# Protein disulfide-isomerase (P4HB) in Felis catus

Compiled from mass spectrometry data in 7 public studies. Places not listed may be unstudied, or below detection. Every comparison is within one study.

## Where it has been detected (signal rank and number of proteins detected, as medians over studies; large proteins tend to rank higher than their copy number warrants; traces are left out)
  oocytes [no. 98 of 3200 (1 study)]
  renal medulla [no. 88 of 2400 (1 study)]
  renal cortex [no. 96 of 2600 (1 study)]
  brain [no. 320 of 1300 (1 study)]
  heart [no. 290 of 530 (1 study)]
  connective tissue [no. 610 of 1800 (1 study)]
  blood serum [no. 670 of 1600 (1 study)]
  skeletal muscle [no. 920 of 2100 (1 study)]

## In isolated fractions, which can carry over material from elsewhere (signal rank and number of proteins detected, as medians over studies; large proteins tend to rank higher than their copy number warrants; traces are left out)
  kidney, amyloid fibril extract [no. 53 of 390 (1 study)]